# NUP58, Nuclear pore complex protein NUP58 in Arabidopsis thaliana

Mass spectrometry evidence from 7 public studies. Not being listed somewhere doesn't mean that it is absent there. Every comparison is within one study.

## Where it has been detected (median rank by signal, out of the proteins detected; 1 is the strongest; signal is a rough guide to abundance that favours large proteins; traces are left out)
- whole plant: rank 2700 of 7600 (2 studies, 2200 to 3200)
- seedling: rank 3400 of 5800 (3 studies, 2400 to 4200)
- seed: rank 5100 of 7800 (1 study)

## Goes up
- Arabidopsis thaliana Col-0 plants | carbon starvation vs control with carbon | 1.6-fold (n=4)
- Arabidopsis thaliana plants | carbon starvation vs control with carbon, in atg7 knockout | 1.5-fold (n=4)
- Arabidopsis thaliana plants | nitrogen starvation vs control with nitrogen, in atg7 knockout | 1.5-fold (n=4)

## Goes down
- whole seedlings of Arabidopsis thaliana Col-0 grown 3 days in the dark | 72 h white light vs 0 h (etiolated) | 1.8-fold (n=3)
- whole seedlings of Arabidopsis thaliana Col-0 grown 3 days in the dark | 96 h white light vs 0 h (etiolated) | 1.8-fold (n=3)

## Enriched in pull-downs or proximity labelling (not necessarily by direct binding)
- streptavidin pull-downs of biotinylated proteins from 4-day-old Arabidopsis thaliana seedlings | PNET1-TurboID pull-down vs wild type | quantified only in PNET1-TurboID (n=2)